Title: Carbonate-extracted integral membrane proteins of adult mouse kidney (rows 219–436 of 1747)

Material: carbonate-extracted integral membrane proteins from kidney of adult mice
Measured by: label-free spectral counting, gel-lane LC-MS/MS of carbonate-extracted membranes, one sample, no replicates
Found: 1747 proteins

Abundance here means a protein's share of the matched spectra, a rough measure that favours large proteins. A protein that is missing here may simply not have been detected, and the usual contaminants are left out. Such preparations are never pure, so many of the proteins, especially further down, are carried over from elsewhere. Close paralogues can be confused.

rank,gene name,accession,description,abundance (%)
219,Hsp90ab1,P11499,Heat shock protein HSP 90-beta,0.1
220,Cox6c,Q9CPQ1,Cytochrome c oxidase subunit 6C,0.1
221,Aldh2,P47738,"Aldehyde dehydrogenase, mitochondrial",0.1
222,Suox,Q8R086,"Sulfite oxidase, mitochondrial",0.1
223,Rhoa,Q9QUI0,Transforming protein RhoA,0.1
224,C3,P01027,Complement C3,0.1
225,Eef1a1,P10126,Elongation factor 1-alpha 1,0.1
226,Ccdc47,Q9D024,PAT complex subunit CCDC47,0.1
227,Gnb2,P62880,Guanine nucleotide-binding protein G(I)/G(S)/G(T) subunit beta-2,0.1
228,Ndufa13,Q9ERS2,NADH dehydrogenase [ubiquinone] 1 alpha subcomplex subunit 13,0.096
229,Slc25a20,Q9Z2Z6,Mitochondrial carnitine/acylcarnitine carrier protein,0.096
230,Pdia4,P08003,Protein disulfide-isomerase A4,0.096
231,Aqp1,Q02013,Aquaporin-1,0.096
232,Slc47a1,Q8K0H1,Multidrug and toxin extrusion protein 1,0.096
233,Atp6v1d,P57746,V-type proton ATPase subunit D,0.096
234,Lrpap1,P55302,Alpha-2-macroglobulin receptor-associated protein,0.096
235,Slc5a1,Q8C3K6,Sodium/glucose cotransporter 1,0.096
236,Tmt1a,Q1XG79,UbiE1,0.096
237,Ndufb10,Q9DCS9,NADH dehydrogenase [ubiquinone] 1 beta subcomplex subunit 10,0.096
238,Slc12a7,Q9WVL3,Solute carrier family 12 member 7,0.096
239,Abcc4,E9Q236,ATP-binding cassette sub-family C member 4,0.096
240,Hsd3b3,P26150,3 beta-hydroxysteroid dehydrogenase/Delta 5-->4-isomerase type 3,0.096
241,Gcnt1,Q09324,"Beta-1,3-galactosyl-O-glycosyl-glycoprotein beta-1,6-N-acetylglucosaminyltransferase",0.096
242,Keg1,Q9DCY0,Glycine N-acyltransferase-like protein Keg1,0.096
243,Pls3,Q99K51,Plastin-3,0.093
244,Tomm70,Q9CZW5,Mitochondrial import receptor subunit TOM70,0.093
245,Stt3b,Q3TDQ1,Dolichyl-diphosphooligosaccharide--protein glycosyltransferase subunit STT3B,0.093
246,Eef2,P58252,Elongation factor 2,0.093
247,Slco1a6,Q99J94,Solute carrier organic anion transporter family member 1A6,0.093
248,Cobll1,Q3UMF0,Cordon-bleu protein-like 1,0.093
249,Stt3a,P46978,Dolichyl-diphosphooligosaccharide--protein glycosyltransferase subunit STT3A,0.093
250,Gna11,P21278,Guanine nucleotide-binding protein subunit alpha-11,0.093
251,Zmpste24,Q80W54,CAAX prenyl protease 1 homolog,0.093
252,Cox6a1,P43024,"Cytochrome c oxidase subunit 6A1, mitochondrial",0.093
253,Ptges2,Q8BWM0,Prostaglandin E synthase 2,0.093
254,Ces2c,Q91WG0,Acylcarnitine hydrolase,0.093
255,Slc25a1,Q8JZU2,"Tricarboxylate transport protein, mitochondrial",0.093
256,Mia3,Q8BI84,Transport and Golgi organization protein 1 homolog,0.093
257,Mogs,Q80UM7,Mannosyl-oligosaccharide glucosidase,0.093
258,Cyp4a10,O88833,Cytochrome P450 4A10,0.093
259,Atp5f1c,Q91VR2,"ATP synthase F(1) complex subunit gamma, mitochondrial",0.09
260,Ap2a2,P17427,AP-2 complex subunit alpha-2,0.09
261,Umod,Q91X17,Uromodulin,0.09
262,Ndufa12,Q7TMF3,NADH dehydrogenase [ubiquinone] 1 alpha subcomplex subunit 12,0.09
263,Dnajc11,Q5U458,DnaJ homolog subfamily C member 11,0.09
264,Ndufv2,Q9D6J6,"NADH dehydrogenase [ubiquinone] flavoprotein 2, mitochondrial",0.09
265,Slc25a42,Q8R0Y8,Mitochondrial coenzyme A transporter SLC25A42,0.09
266,Pnpla6,Q3TRM4,Patatin-like phospholipase domain-containing protein 6,0.09
267,Asph,Q8BSY0,Aspartyl/asparaginyl beta-hydroxylase,0.09
268,Cox6b1,P56391,Cytochrome c oxidase subunit 6B1,0.09
269,Slc22a28,B2RT89,"Predicted gene, EG434674",0.09
270,Mpc1,P63030,Mitochondrial pyruvate carrier 1,0.087
271,Ndrg1,Q62433,Protein NDRG1,0.087
272,Chchd3,Q9CRB9,MICOS complex subunit Mic19,0.087
273,Lman1,Q9D0F3,Protein ERGIC-53,0.087
274,Mia2,Q91ZV0,Melanoma inhibitory activity protein 2,0.087
275,Vdac3,Q60931,Non-selective voltage-gated ion channel VDAC3,0.087
276,Ndufa8,Q9DCJ5,NADH dehydrogenase [ubiquinone] 1 alpha subcomplex subunit 8,0.087
277,Aldh6a1,Q9EQ20,"Methylmalonate-semialdehyde/malonate-semialdehyde dehydrogenase [acylating], mitochondrial",0.087
278,Fmo4,Q8VHG0,Dimethylaniline monooxygenase [N-oxide-forming] 4,0.087
279,Rhot1,Q8BG51,Mitochondrial Rho GTPase 1,0.087
280,Slc25a15,Q9WVD5,Mitochondrial ornithine transporter 1,0.087
281,Agpat3,Q9D517,1-acyl-sn-glycerol-3-phosphate acyltransferase gamma,0.087
282,Tkt,P40142,Transketolase,0.087
283,Ndufa7,Q9Z1P6,NADH dehydrogenase [ubiquinone] 1 alpha subcomplex subunit 7,0.087
284,Slc25a45,Q8CFJ7,Solute carrier family 25 member 45,0.087
285,Ndufs8,Q8K3J1,"NADH dehydrogenase [ubiquinone] iron-sulfur protein 8, mitochondrial",0.084
286,Galnt3,P70419,Polypeptide N-acetylgalactosaminyltransferase 3,0.084
287,Prdx1,P35700,Peroxiredoxin-1,0.084
288,Sec61a1,P61620,Protein transport protein Sec61 subunit alpha isoform 1,0.084
289,Atp6v0d2,Q80SY3,V-type proton ATPase subunit d 2,0.084
290,Ndufa5,Q9CPP6,NADH dehydrogenase [ubiquinone] 1 alpha subcomplex subunit 5,0.084
291,Stxbp2,Q64324,Syntaxin-binding protein 2,0.084
292,Slc6a19,Q9D687,Sodium-dependent neutral amino acid transporter B(0)AT1,0.084
293,Hsd3b4,Q61767,NADPH-dependent 3-keto-steroid reductase Hsd3b4,0.084
294,Mtnd4,P03911,NADH-ubiquinone oxidoreductase chain 4,0.084
295,Cyp2d26,Q8CIM7,Cytochrome P450 2D26,0.084
296,Myof,Q69ZN7,Myoferlin,0.084
297,Hspg2,Q05793,Basement membrane-specific heparan sulfate proteoglycan core protein,0.084
298,Uggt1,Q6P5E4,UDP-glucose:glycoprotein glucosyltransferase 1,0.084
299,Hsd11b2,P51661,11-beta-hydroxysteroid dehydrogenase type 2,0.081
300,Nucb1,Q02819,Nucleobindin-1,0.081
301,Ndufa4,Q62425,Cytochrome c oxidase subunit NDUFA4,0.081
302,Clptm1,Q8VBZ3,Putative lipid scramblase CLPTM1,0.081
303,Nlrx1,Q3TL44,NLR family member X1,0.081
304,Faah,O08914,Fatty-acid amide hydrolase 1,0.081
305,Flna,Q8BTM8,Filamin-A,0.081
306,Atp5mg,Q9CPQ8,"ATP synthase F(0) complex subunit g, mitochondrial",0.081
307,Rab5c,P35278,Ras-related protein Rab-5C,0.081
308,Slc26a1,P58735,Sulfate anion transporter 1,0.081
309,Rab7a,P51150,Ras-related protein Rab-7a,0.081
310,Atp2b1,G5E829,Plasma membrane calcium-transporting ATPase 1,0.081
311,Abca3,Q8R420,Phospholipid-transporting ATPase ABCA3,0.081
312,Acadm,P45952,"Medium-chain specific acyl-CoA dehydrogenase, mitochondrial",0.081
313,Prxl2a,Q9CYH2,Peroxiredoxin-like 2A,0.081
314,Slc22a1,O08966,Solute carrier family 22 member 1,0.081
315,Tmem214,Q8BM55,Transmembrane protein 214,0.081
316,Gnas,Q6R0H7,Guanine nucleotide-binding protein G(s) subunit alpha isoforms XLas,0.081
317,Galnt11,Q921L8,Polypeptide N-acetylgalactosaminyltransferase 11,0.081
318,Atp6v1g1,Q9CR51,V-type proton ATPase subunit G 1,0.081
319,Smpd2,O70572,Sphingomyelin phosphodiesterase 2,0.081
320,G6pc1,P35576,Glucose-6-phosphatase catalytic subunit 1,0.078
321,Gna13,P27601,Guanine nucleotide-binding protein subunit alpha-13,0.078
322,Rap1b,Q99JI6,Ras-related protein Rap-1b,0.078
323,Uqcrq,Q9CQ69,Cytochrome b-c1 complex subunit 8,0.078
324,Slc5a10,Q5SWY8,Sodium/mannose cotransporter SLC5A10,0.078
325,Cycs,P62897,"Cytochrome c, somatic",0.078
326,Cyb5a,P56395,Cytochrome b5,0.078
327,Ctnnd1,P30999,Catenin delta-1,0.078
328,Yme1l1,O88967,ATP-dependent zinc metalloprotease YME1L1,0.078
329,Slc25a21,Q8BZ09,Mitochondrial 2-oxodicarboxylate carrier,0.078
330,Ndufs5,Q99LY9,NADH dehydrogenase [ubiquinone] iron-sulfur protein 5,0.078
331,Ndufc2,Q9CQ54,NADH dehydrogenase [ubiquinone] 1 subunit C2,0.075
332,Slc6a18,O88576,Sodium-dependent neutral amino acid transporter B(0)AT3,0.075
333,Hadhb,Q99JY0,"Trifunctional enzyme subunit beta, mitochondrial",0.075
334,Ano6,Q6P9J9,Anoctamin-6,0.075
335,Tm9sf3,Q9ET30,Transmembrane 9 superfamily member 3,0.075
336,Folr1,P35846,Folate receptor alpha,0.075
337,Ndufb8,Q9D6J5,"NADH dehydrogenase [ubiquinone] 1 beta subcomplex subunit 8, mitochondrial",0.075
338,Ilvbl,Q8BU33,2-hydroxyacyl-CoA lyase 2,0.075
339,Flnb,Q80X90,Filamin-B,0.075
340,Tm9sf2,P58021,Transmembrane 9 superfamily member 2,0.075
341,Atl3,Q91YH5,Atlastin-3,0.075
342,Chchd6,Q91VN4,MICOS complex subunit Mic25,0.075
343,Cdhr5,Q8VHF2,Cadherin-related family member 5,0.072
344,Myo5b,P21271,Unconventional myosin-Vb,0.072
345,Pcyox1,Q9CQF9,Prenylcysteine oxidase 1,0.072
346,Tmem30a,Q8VEK0,Cell cycle control protein 50A,0.072
347,Akr1a1,Q9JII6,Aldo-keto reductase family 1 member A1,0.072
348,Ldhd,Q7TNG8,"Probable D-lactate dehydrogenase, mitochondrial",0.072
349,Cpox,P36552,"Oxygen-dependent coproporphyrinogen-III oxidase, mitochondrial",0.072
350,Cox5a,P12787,"Cytochrome c oxidase subunit 5A, mitochondrial",0.072
351,Faf2,Q3TDN2,FAS-associated factor 2,0.072
352,Baiap2,Q8BKX1,BAR/IMD domain-containing adapter protein 2,0.072
353,Itga1,Q3V3R4,Integrin alpha-1,0.072
354,Apoa1,Q00623,Apolipoprotein A-I,0.072
355,Atp5po,Q9DB20,"ATP synthase peripheral stalk subunit OSCP, mitochondrial",0.072
356,Acadl,P51174,"Long-chain specific acyl-CoA dehydrogenase, mitochondrial",0.072
357,Tfrc,Q62351,Transferrin receptor protein 1,0.072
358,Trpv4,Q9EPK8,Transient receptor potential cation channel subfamily V member 4,0.072
359,Ca12,Q8CI85,Carbonic anhydrase 12,0.072
360,Entpd5,Q9WUZ9,Ectonucleoside triphosphate diphosphohydrolase 5,0.068
361,Rab11b,P46638,Ras-related protein Rab-11B,0.068
362,Nsdhl,Q9R1J0,"Sterol-4-alpha-carboxylate 3-dehydrogenase, decarboxylating",0.068
363,Lman2,Q9DBH5,Vesicular integral-membrane protein VIP36,0.068
364,Plvap,Q91VC4,Plasmalemma vesicle-associated protein,0.068
365,Hsd11b1,P50172,11-beta-hydroxysteroid dehydrogenase 1,0.068
366,Clcnkb,Q9WUB6,Chloride channel protein ClC-Kb,0.068
367,Hsd17b12,O70503,Very-long-chain 3-oxoacyl-CoA reductase,0.068
368,Abhd16a,Q9Z1Q2,Phosphatidylserine lipase ABHD16A,0.068
369,Ndufs7,Q9DC70,"NADH dehydrogenase [ubiquinone] iron-sulfur protein 7, mitochondrial",0.068
370,Cd36,Q08857,Platelet glycoprotein 4,0.068
371,Abcb8,Q9CXJ4,Mitochondrial potassium channel ATP-binding subunit,0.068
372,Maoa,Q64133,Amine oxidase [flavin-containing] A,0.068
373,Agps,Q8C0I1,"Alkyldihydroxyacetonephosphate synthase, peroxisomal",0.068
374,Atad1,Q9D5T0,Outer mitochondrial transmembrane helix translocase,0.068
375,Spg7,Q3ULF4,Mitochondrial inner membrane m-AAA protease component paraplegin,0.068
376,Irgm1,Q60766,Immunity-related GTPase family M protein 1,0.068
377,Adam10,O35598,Disintegrin and metalloproteinase domain-containing protein 10,0.068
378,Epb41l3,Q9WV92,Band 4.1-like protein 3,0.068
379,Cyb5b,Q9CQX2,Cytochrome b5 type B,0.068
380,Bsg,P18572,Basigin,0.068
381,Treh,Q9JLT2,Trehalase,0.068
382,Mtnd5,P03921,NADH-ubiquinone oxidoreductase chain 5,0.068
383,Rab2a,P53994,Ras-related protein Rab-2A,0.068
384,Mtx1,P47802,Metaxin-1,0.065
385,Myo1d,Q5SYD0,Unconventional myosin-Id,0.065
386,Slc1a1,P51906,Excitatory amino acid transporter 3,0.065
387,Mdh2,P08249,"Malate dehydrogenase, mitochondrial",0.065
388,Pdia6,Q922R8,Protein disulfide-isomerase A6,0.065
389,Ndufa11,Q9D8B4,NADH dehydrogenase [ubiquinone] 1 alpha subcomplex subunit 11,0.065
390,Tecr,Q9CY27,Very-long-chain enoyl-CoA reductase,0.065
391,Dhodh,O35435,"Dihydroorotate dehydrogenase (quinone), mitochondrial",0.065
392,Hadh,Q61425,"Hydroxyacyl-coenzyme A dehydrogenase, mitochondrial",0.065
393,Erlin1,Q91X78,Erlin-1,0.065
394,Sec22b,O08547,Vesicle-trafficking protein SEC22b,0.065
395,Timm50,Q9D880,Mitochondrial import inner membrane translocase subunit TIM50,0.065
396,Atp5mf,P56135,"ATP synthase F(0) complex subunit f, mitochondrial",0.065
397,Ak2,Q9WTP6,"Adenylate kinase 2, mitochondrial",0.065
398,Oxct1,Q9D0K2,"Succinyl-CoA:3-ketoacid coenzyme A transferase 1, mitochondrial",0.065
399,Sorl1,O88307,Sortilin-related receptor,0.065
400,Hba-a1,Q91VB8,Alpha globin 1,0.065
401,Eno1,P17182,Alpha-enolase,0.065
402,Flot2,Q60634,Flotillin-2,0.065
403,Hsd17b4,P51660,Peroxisomal multifunctional enzyme type 2,0.065
404,Man1a1,P45700,"Mannosyl-oligosaccharide 1,2-alpha-mannosidase IA",0.065
405,Efr3a,Q8BG67,Protein EFR3 homolog A,0.065
406,Clcn5,Q9WVD4,H(+)/Cl(-) exchange transporter 5,0.065
407,Rpl7,P14148,Large ribosomal subunit protein uL30,0.062
408,Vapa,Q9WV55,Vesicle-associated membrane protein-associated protein A,0.062
409,Sgpl1,Q8R0X7,Sphingosine-1-phosphate lyase 1,0.062
410,Flot1,O08917,Flotillin-1,0.062
411,Epcam,Q99JW5,Epithelial cell adhesion molecule,0.062
412,Tmx2,Q9D710,Thioredoxin-related transmembrane protein 2,0.062
413,Slc25a51,Q5HZI9,Mitochondrial nicotinamide adenine dinucleotide transporter SLC25A51,0.062
414,Chp1,P61022,Calcineurin B homologous protein 1,0.062
415,Abcb6,Q9DC29,ATP-binding cassette sub-family B member 6,0.062
416,Mtco1,P00397,Cytochrome c oxidase subunit 1,0.062
417,Mthfd1,Q922D8,"C-1-tetrahydrofolate synthase, cytoplasmic",0.062
418,Sfxn2,Q925N2,Sideroflexin-2,0.062
419,Pkm,P52480,Pyruvate kinase PKM,0.062
420,Ociad1,Q9CRD0,OCIA domain-containing protein 1,0.062
421,Sigirr,Q9JLZ8,Single Ig IL-1-related receptor,0.062
422,Gstm1,P10649,Glutathione S-transferase Mu 1,0.062
423,Slc12a6,Q924N4,Solute carrier family 12 member 6,0.062
424,Fbp1,Q9QXD6,"Fructose-1,6-bisphosphatase 1",0.062
425,Vill,Q91YD6,Villin-like protein,0.062
426,Ndufb11,O09111,"NADH dehydrogenase [ubiquinone] 1 beta subcomplex subunit 11, mitochondrial",0.062
427,Mpp1,P70290,55 kDa erythrocyte membrane protein,0.062
428,Enpp6,Q8BGN3,Glycerophosphocholine cholinephosphodiesterase ENPP6,0.059
429,Ccdc90b,Q8C3X2,"Coiled-coil domain-containing protein 90B, mitochondrial",0.059
430,Aldh4a1,Q8CHT0,"Delta-1-pyrroline-5-carboxylate dehydrogenase, mitochondrial",0.059
431,Ckmt1,P30275,"Creatine kinase U-type, mitochondrial",0.059
432,Myh10,Q61879,Myosin-10,0.059
433,Slc9a3,G3X939,Sodium/hydrogen exchanger 3,0.059
434,Stx3,Q64704,Syntaxin-3,0.059
435,Cltrn,Q9ESG4,Collectrin,0.059
436,Cpd,O89001,Carboxypeptidase D,0.059